Espin-like protein (ESPNL), Homo sapiens

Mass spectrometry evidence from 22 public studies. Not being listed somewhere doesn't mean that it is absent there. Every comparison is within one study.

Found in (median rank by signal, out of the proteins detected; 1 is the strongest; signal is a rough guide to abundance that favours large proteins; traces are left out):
• COR-L24 cells  #2000 of 8500 (1 study)
• BeWo b30 cells  #1700 of 4000 (1 study)
• cancer cell lines  #3300 of 7300 (1 study)
• mesenchymal stem cells  #3600 of 7500 (1 study)
• A-498 cells  #4200 of 7400 (1 study)
• HEK293T cells  #4500 of 7100 (2 studies, 3100 to 5900)
• A2780 cells  #5100 of 7300 (1 study)
• RC-K8 cells  #5300 of 7800 (1 study)

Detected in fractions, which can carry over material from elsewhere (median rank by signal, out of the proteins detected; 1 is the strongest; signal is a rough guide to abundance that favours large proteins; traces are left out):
• Man-13 embryonic stem cells, culture medium  #330 of 2300 (1 study)

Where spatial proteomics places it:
• cytosol  HEK293 cells
• cytosol (UniProt gives cell projection and stereocilium)  SGBS preadipocytes

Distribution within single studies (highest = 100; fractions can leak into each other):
• COR-L24 cells 100

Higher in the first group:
• Inflachromene (5 days) vs untreated — proliferative early-passage human IMR90 lung fibroblasts — 1.9-fold (n=3)
• serum starvation (0.01% FBS, 1 day) vs complete medium — proliferative early-passage human IMR90 lung fibroblasts — 1.5-fold (n=3)
• differentiated vs undifferentiated, wild type — human SH-SY5Y neuroblastoma cells — quantified only in Diff WT (n=3)

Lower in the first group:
• chronic heat stress 39 °C for 1 day vs 37 °C, wild type — human HEK293T cells — 1.7-fold (n=3)
• chronic heat stress 39 °C for 4 days vs 37 °C, wild type — human HEK293T cells — 2-fold (n=3)
• chronic heat stress 39 °C for 1 day vs 37 °C, Hsp90α knockout — human HEK293T cells — 1.5-fold (n=3)
• chronic heat stress 39 °C for 4 days vs 37 °C, Hsp90α knockout — human HEK293T cells — 1.5-fold (n=3)
• chronic heat stress 39 °C for 4 days vs 37 °C, Hsp90β knockout — human HEK293T cells — 1.8-fold (n=3)
• MG132 vs DMSO in cysteine-free medium — human HEK293T cells — 2.8-fold (n=4)
• replicative senescence vs proliferative cells — human IMR90 lung fibroblasts — 1.9-fold (n=4)
• CAF-induced MDSC vs immature dendritic cells — monocyte-derived myeloid cells from healthy human blood donors — quantified only in Immature DC (n=3)
• 10 µM TBBPA vs DMSO (8 days) — in vitro differentiated human SGBS adipocytes — 2-fold (n=4)
• 10 µM TCBPA vs DMSO (8 days) — in vitro differentiated human SGBS adipocytes — 1.7-fold (n=4)

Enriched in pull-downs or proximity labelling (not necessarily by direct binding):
• wild-type ZFP36L1-APEX2 pull-down vs GFP-APEX2 control — streptavidin pull-downs of APEX2-labelled proteins from human HEK293T cells expressing APEX2 fusion constructs — 4.6-fold (n=3)

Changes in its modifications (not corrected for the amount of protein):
• S352 phosphorylation (Q6ZVH7): 30 min anti-IgM stimulation vs unstimulated, both with DMSO solvent — human BL-2 Burkitt lymphoma cells — 1.6-fold higher (n=2)
• S786 phosphorylation (Q6ZVH7): cisplatin for 24 h vs untreated, V5-CT45 cells — human OVCAR5 ovarian cancer cells — quantified only in CT45 untreated (n=4)
• T389 phosphorylation (Q6ZVH7): 2 µM rosiglitazone vs solvent control — differentiated human SGBS adipocytes at day 12 — quantified only in rosiglitazone (n=4)